Kdelr3 ER lumen protein-retaining receptor, Rattus norvegicus

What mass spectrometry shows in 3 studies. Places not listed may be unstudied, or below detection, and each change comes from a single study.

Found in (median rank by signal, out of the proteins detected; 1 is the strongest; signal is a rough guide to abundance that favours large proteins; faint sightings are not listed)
Sertoli cells; no. 2300 of 4400 (1 study)
bone marrow mesenchymal stromal cells; no. 4600 of 7300 (1 study)

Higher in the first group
neonatal rat ventricular myocytes in culture | Tbx18 transduction vs GFP transduction | 2.2× (n=5)